Small ribosomal subunit protein uS12 (MGAL_10B005683) in Mytilus galloprovincialis [A0A8B6DVT2]

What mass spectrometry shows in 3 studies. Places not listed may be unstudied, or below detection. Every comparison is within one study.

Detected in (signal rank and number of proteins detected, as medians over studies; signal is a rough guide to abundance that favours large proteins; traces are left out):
oocytes | no. 910 of 2700 (1 study)
gill | no. 1100 of 3600 (1 study)
hemocytes | no. 650 of 1100 (1 study)